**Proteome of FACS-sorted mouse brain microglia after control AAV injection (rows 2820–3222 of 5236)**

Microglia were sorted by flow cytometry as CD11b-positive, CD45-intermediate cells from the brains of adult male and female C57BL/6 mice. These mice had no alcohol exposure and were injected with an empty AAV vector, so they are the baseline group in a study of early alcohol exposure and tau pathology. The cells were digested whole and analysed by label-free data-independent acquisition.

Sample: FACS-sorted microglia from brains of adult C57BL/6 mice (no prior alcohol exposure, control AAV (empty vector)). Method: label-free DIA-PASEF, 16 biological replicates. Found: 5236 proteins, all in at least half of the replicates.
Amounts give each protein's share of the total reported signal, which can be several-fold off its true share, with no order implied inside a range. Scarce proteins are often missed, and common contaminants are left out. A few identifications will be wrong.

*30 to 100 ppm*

| gene | accession |
| --- | --- |
| Abcb1a | P21447 |
| Abhd15 | Q5F2F2 |
| Abraxas2 | Q3TCJ1 |
| Acat2 | Q8CAY6 |
| Acot8 | P58137 |
| Add3 | Q9QYB5 |
| Adss2 | P46664 |
| Aff4 | Q9ESC8 |
| Agfg1 | Q8K2K6 |
| Agk | Q9ESW4 |
| Agps | Q8C0I1 |
| Akirin2 | B1AXD8 |
| Aldh16a1 | Q571I9 |
| Alkbh5 | Q3TSG4 |
| Amph | Q7TQF7 |
| Anxa1 | P10107 |
| Ap3s2 | Q8BSZ2 |
| Appl1 | Q8K3H0 |
| Arap1 | Q4LDD4 |
| Arap3 | Q8R5G7 |
| Arb2a | Q3TNH5 |
| Arg1 | Q61176 |
| Arhgap4 | B1AUX5 |
| Arid2 | E9Q7E2 |
| Arih1 | Q9Z1K5 |
| Arl11 | Q6P3A9 |
| Arpc1a | Q9R0Q6 |
| Atg7 | Q9D906 |
| Atp6v1h | Q8BVE3 |
| Atp8a1 | P70704 |
| B3gat3 | P58158 |
| B4galt1 | P15535 |
| Bhlhe41 | Q99PV5 |
| Bloc1s4 | Q8VED2 |
| Bmi1 | P25916 |
| Borcs6 | Q9D6W8 |
| Bpnt2 | Q80V26 |
| Bptf | A2A654 |
| Brat1 | Q8C3R1 |
| Brd7 | O88665 |
| Brd8 | Q8R3B7 |
| Brms1l | Q3U1T3 |
| Bysl | O54825 |
| Cabin1 | G3X8Q1 |
| Cad | B2RQC6 |
| Capn2 | O08529 |
| Cask | O70589 |
| Cast | P51125 |
| Ccdc25 | Q78PG9 |
| Ccdc86 | Q9JJ89 |
| Ccdc88b | Q4QRL3 |
| Ccnd1 | P25322 |
| Ccs | Q9WU84 |
| Cd300a | Q6SJQ0 |
| Cd47 | Q61735 |
| Cdk5 | P49615 |
| Celsr3 | Q91ZI0 |
| Cfap20 | Q8BTU1 |
| Cfh | P06909 |
| Chmp2a | Q9DB34 |
| Ckap5 | A2AGT5 |
| Clptm1 | Q8VBZ3 |
| Clstn1 | Q9EPL2 |
| Clu | Q06890 |
| Cnn2 | Q08093 |
| Colgalt1 | Q8K297 |
| Cops7b | Q8BV13 |
| Cpa4 | Q6P8K8 |
| Cpd | O89001 |
| Cpne6 | Q9Z140 |
| Cpox | P36552 |
| Cpped1 | Q8BFS6 |
| Cr1l | Q64735 |
| Crnkl1 | P63154 |
| Crot | Q9DC50 |
| Csnk1e | Q9JMK2 |
| Ctps2 | P70303 |
| Cul1 | Q9WTX6 |
| Cul3 | Q9JLV5 |
| Cxxc1 | Q9CWW7 |
| Dcun1d5 | Q9CXV9 |
| Ddrgk1 | Q80WW9 |
| Ddx41 | Q91VN6 |
| Ddx47 | Q9CWX9 |
| Dhrs7b | Q99J47 |
| Dip2b | Q3UH60 |
| Dnajc13 | D4AFX7 |
| Dnase1 | P49183 |
| Dock11 | A2AF47 |
| Dpm3 | Q9D1Q4 |
| Dpy19l1 | A6X919 |
| Drg1 | P32233 |
| Drg2 | Q9QXB9 |
| Ebna1bp2 | Q9D903 |
| Eeig2 | Q8BQS4 |
| Eif2a | Q8BJW6 |
| Eif2ak2 | Q03963 |
| Eif3d | O70194 |
| Eif4ebp2 | P70445 |
| Eipr1 | Q8K0G5 |
| Elf1 | Q60775 |
| Emc10 | Q3TAS6 |
| Emg1 | O35130 |
| Endog | O08600 |
| Eogt | Q8BYW9 |
| Epb41 | P48193 |
| Erbin | Q80TH2 |
| Exosc1 | Q9DAA6 |
| Exosc2 | Q8VBV3 |
| Exosc7 | Q9D0M0 |
| Extl2 | Q9ES89 |
| Fabp3 | P11404 |
| Faf1 | P54731 |
| Fam168a | Q8BGZ2 |
| Fam3a | Q9D8T0 |
| Fbxo22 | Q78JE5 |
| Fbxo4 | Q8CHQ0 |
| Fcgrt | Q61559 |
| Fdx1 | P46656 |
| Fdx2 | Q9CPW2 |
| Fes | P16879 |
| Fkbp8 | O35465 |
| Fmnl3 | Q6ZPF4 |
| Frmd4a | Q8BIE6 |
| Fuca1 | Q99LJ1 |
| Fxn | O35943 |
| Fxr2 | Q9WVR4 |
| Fyco1 | Q8VDC1 |
| Galc | P54818 |
| Gca | Q8VC88 |
| Gcc2 | Q8CHG3 |
| Gcdh | Q60759 |
| Ggct | Q9D7X8 |
| Gigyf2 | Q6Y7W8 |
| Gmppa | Q922H4 |
| Golga3 | P55937 |
| Golim4 | Q8BXA1 |
| Golph3 | Q9CRA5 |
| Gopc | Q8BH60 |
| Gpalpp1 | Q69ZC8 |
| Gpatch8 | A2A6A1 |
| Gpx7 | Q99LJ6 |
| Grcc10 | O35127 |
| Gripap1 | Q8VD04 |
| Grsf1 | Q8C5Q4 |
| Gstz1 | Q9WVL0 |
| Gtf2e1 | Q9D0D5 |
| Gtf2f1 | Q3THK3 |
| Gtf3c3 | Q3TMP1 |
| Gtpbp4 | Q99ME9 |
| Guk1 | Q64520 |
| H2-K1 | P01901 |
| Hacd3 | Q8K2C9 |
| Hccs | P53702 |
| Hdac5 | Q9Z2V6 |
| Hexim1 | Q8R409 |
| Hltf | Q6PCN7 |
| Hmg20b | Q9Z104 |
| Hmgn5 | Q9JL35 |
| Hmox1 | P14901 |
| Hook3 | Q8BUK6 |
| Hpgd | Q8VCC1 |
| Hps1 | O08983 |
| Hsdl1 | Q8BTX9 |
| Hsdl2 | Q2TPA8 |
| Ina | P46660 |
| IntS13 | Q8QZV7 |
| Irag2 | Q60664 |
| Irf2 | P23906 |
| Isca1 | Q9D924 |
| Itm2c | Q91VK4 |
| Jak1 | P52332 |
| Jmjd1c | Q69ZK6 |
| Jpt1 | P97825 |
| Kansl2 | Q8BQR4 |
| Kdm1a | Q6ZQ88 |
| Krt18 | P05784 |
| Kyat3 | Q71RI9 |
| Lacc1 | Q8BZT9 |
| Lars1 | Q8BMJ2 |
| Lct | F8VPT3 |
| Ldb1 | P70662 |
| Lemd2 | Q6DVA0 |
| Lemd3 | Q9WU40 |
| Limd2 | Q8BGB5 |
| Lnpk | Q7TQ95 |
| Lrch4 | Q921G6 |
| Lrrfip1 | Q3UZ39 |
| Lsm14a | Q8K2F8 |
| Ltc4s | Q60860 |
| Man1c1 | Q6NXK9 |
| Map1a | Q9QYR6 |
| Mapt | P10637 |
| Mbd1 | Q9Z2E2 |
| Mbnl2 | Q8C181 |
| Me1 | P06801 |
| Metap1 | Q8BP48 |
| Mettl26 | Q9DCS2 |
| Mical1 | Q8VDP3 |
| Micos10 | Q7TNS2 |
| Mideas | E9Q2I4 |
| Mob2 | Q8VI63 |
| Mob4 | Q6PEB6 |
| Mon2 | Q80TL7 |
| Mphosph10 | Q810V0 |
| Mphosph6 | Q9D1Q1 |
| Mrgbp | Q9DAT2 |
| Mrpl38 | Q8K2M0 |
| Mrps30 | Q9D0G0 |
| Mrrf | Q9D6S7 |
| Msi2 | Q920Q6 |
| Mtcl2 | E1U8D0 |
| Mtco1 | P00397 |
| Mthfsl | L7N466 |
| Myh10 | Q61879 |
| Myo1c | Q9WTI7 |
| Nat2 | P50295 |
| Nceh1 | Q8BLF1 |
| Ncoa2 | Q61026 |
| Ndrg3 | Q9QYF9 |
| Ndufb7 | Q9CR61 |
| Nefl | P08551 |
| Nfrkb | Q6PIJ4 |
| Nmnat1 | Q9EPA7 |
| Nptxr | Q99J85 |
| Nrdc | Q8BHG1 |
| Nsrp1 | Q5NCR9 |
| Nvl | Q9DBY8 |
| Nxt2 | Q3UNA4 |
| Ogdhl | B2RXT3 |
| Otud6b | Q8K2H2 |
| Oxr1 | Q4KMM3 |
| Pacs1 | Q8K212 |
| Parp14 | Q2EMV9 |
| Paxip1 | Q6NZQ4 |
| Pbxip1 | Q3TVI8 |
| Pcf11 | G3X9Z4 |
| Pcm1 | Q9R0L6 |
| Pdcd4 | Q61823 |
| Pdcl | Q9DBX2 |
| Pde2a | Q922S4 |
| Pdk2 | Q9JK42 |
| Pes1 | Q9EQ61 |
| Pex19 | Q8VCI5 |
| Pex5 | O09012 |
| Pgam5 | Q8BX10 |
| Phc2 | Q9QWH1 |
| Phf1 | Q9Z1B8 |
| Phf2 | Q9WTU0 |
| Pik3c3 | Q6PF93 |
| Pip4k2b | Q80XI4 |
| Pitpnc1 | Q8K4R4 |
| Plekho2 | Q8K124 |
| Plod1 | Q9R0E2 |
| Pnpo | Q91XF0 |
| Poglut3 | G5E897 |
| Poldip2 | Q91VA6 |
| Pphln1 | Q8K2H1 |
| Ppif | Q99KR7 |
| Ppil3 | Q9D6L8 |
| Ppp1r10 | Q80W00 |
| Ppp1r9a | H3BJD6 |
| Ppp2r5d | Q7TNL5 |
| Ppp4r2 | Q0VGB7 |
| Prdm2 | A2A7B5 |
| Prkag1 | O54950 |
| Prkra | Q9WTX2 |
| Prpf39 | Q8K2Z2 |
| Ptpn18 | Q61152 |
| Ptpre | P49446 |
| Pum2 | Q80U58 |
| Pus1 | Q9WU56 |
| Pwp1 | Q99LL5 |
| Pygm | Q9WUB3 |
| Q9D937 | Q9D937 |
| Rab11fip5 | Q8R361 |
| Rabep1 | O35551 |
| Ranbp10 | Q6VN19 |
| Rasal1 | Q9Z268 |
| Rbm12b2 | Q66JV4 |
| Rbm33 | Q9CXK9 |
| Rcn1 | Q05186 |
| Rcor3 | Q6PGA0 |
| Rfc2 | Q9WUK4 |
| Rfx1 | P48377 |
| Rgs19 | Q9CX84 |
| Rigi | Q6Q899 |
| Rimoc1 | Q8BR90 |
| Rin3 | P59729 |
| Ring1 | O35730 |
| Rmnd5a | Q80YQ8 |
| Rnf169 | E9Q7F2 |
| Rnf213 | E9Q555 |
| Rnf220 | Q6PDX6 |
| Rnps1 | Q99M28 |
| Rpa1 | Q8VEE4 |
| Rpa2 | Q62193 |
| Rpa3 | Q9CQ71 |
| Rpl32 | P62911 |
| Rps19bp1 | Q8C6B9 |
| Rps6ka3 | P18654 |
| Rrp1b | Q91YK2 |
| Runx1 | Q03347 |
| Rxrb | P28704 |
| Sap30 | O88574 |
| Scaf4 | Q7TSH6 |
| Scamp2 | Q9ERN0 |
| Scamp3 | O35609 |
| Scamp5 | Q9JKD3 |
| Sccpdh | Q8R127 |
| Scnm1 | Q8K136 |
| Sco1 | Q5SUC9 |
| Sde2 | Q8K1J5 |
| Sec23b | Q9D662 |
| Sec23ip | Q6NZC7 |
| Sec62 | Q8BU14 |
| Setd2 | E9Q5F9 |
| Shmt1 | P50431 |
| Sipa1l2 | Q80TE4 |
| Slc29a3 | Q99P65 |
| Slc4a4 | O88343 |
| Smad3 | Q8BUN5 |
| Smim8 | Q9CQQ0 |
| Snx15 | Q91WE1 |
| Sp100 | O35892 |
| Sp2 | Q9D2H6 |
| Sparcl1 | P70663 |
| Spata13 | Q5DU57 |
| Spryd4 | Q91WK1 |
| Spryd7 | Q3TFQ1 |
| St3gal6 | Q8VIB3 |
| Stag1 | Q9D3E6 |
| Stam2 | O88811 |
| Stard9 | Q80TF6 |
| Stat3 | P42227 |
| Stk26 | Q99JT2 |
| Strn4 | P58404 |
| Sts | P50427 |
| Stt3b | Q3TDQ1 |
| Stx16 | Q8BVI5 |
| Suds3 | Q8BR65 |
| Sumf2 | Q8BPG6 |
| Surf1 | P09925 |
| Sv2a | Q9JIS5 |
| Svip | Q3UZP4 |
| Synj1 | Q8CHC4 |
| Szrd1 | Q6NXN1 |
| Taf5 | Q8C092 |
| Tal1 | P22091 |
| Taok3 | Q8BYC6 |
| Tap2 | P36371 |
| Tbc1d22a | Q8R5A6 |
| Tbc1d9b | Q5SVR0 |
| Tbcc | Q8VCN9 |
| Tbl3 | Q8C4J7 |
| Tex264 | E9Q137 |
| Tha1 | Q6XPS7 |
| Them4 | Q3UUI3 |
| Tifab | Q8JZM6 |
| Timm29 | Q8BGX2 |
| Tlr7 | P58681 |
| Tm9sf4 | Q8BH24 |
| Tmed3 | Q78IS1 |
| Tmem214 | Q8BM55 |
| Tns1 | E9Q0S6 |
| Toe1 | Q9D2E2 |
| Tomm22 | Q9CPQ3 |
| Tor1aip2 | Q8BYU6 |
| Tox4 | Q8BU11 |
| Tpm2 | P58774 |
| Tpst2 | O88856 |
| Trafd1 | Q3UDK1 |
| Trappc1 | Q5NCF2 |
| Trappc12 | Q8K2L8 |
| Trappc13 | Q3TIR1 |
| Trim3 | Q9R1R2 |
| Tssc4 | Q9JHE7 |
| Uba6 | Q8C7R4 |
| Ubl7 | Q91W67 |
| Ubr4 | A2AN08 |
| Ubxn4 | Q8VCH8 |
| Unc119b | Q8C4B4 |
| Utp14a | Q640M1 |
| Vcpip1 | Q8CDG3 |
| Vipas39 | Q8BGQ1 |
| Vps16 | Q920Q4 |
| Vps18 | Q8R307 |
| Vps26c | O35075 |
| Vps45 | P97390 |
| Vwa8 | Q8CC88 |
| Wac | Q924H7 |
| Washc4 | Q3UMB9 |
| Wdr18 | Q4VBE8 |
| Wdr45b | Q9CR39 |
| Xpot | Q9CRT8 |
| Xrcc6 | P23475 |
| Xylb | Q3TNA1 |
| Yme1l1 | O88967 |
| Zc3h7b | F8VPP8 |
| Zc3hc1 | Q80YV2 |
| Znf143 | O70230 |
| Znf24 | Q91VN1 |
| Zpr1 | Q62384 |